**putative acyl-CoA dehydrogenase (SCO1701), Streptomyces coelicolor**

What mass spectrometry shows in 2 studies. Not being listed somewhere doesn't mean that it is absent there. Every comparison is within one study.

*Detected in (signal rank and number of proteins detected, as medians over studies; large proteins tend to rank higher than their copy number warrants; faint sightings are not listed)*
cultured cells  rank 960 of 1800 (2 studies, 750 to 1200)

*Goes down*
41 h vs 29 h after inoculation (after vs before phosphate depletion), in mycelium of Streptomyces coelicolor M145 from batch fermentations: 1.9-fold (n=3)
65 h vs 33 h after inoculation (after vs before phosphate depletion), in mycelium of Streptomyces coelicolor M1152 from batch fermentations: 1.6-fold (n=3)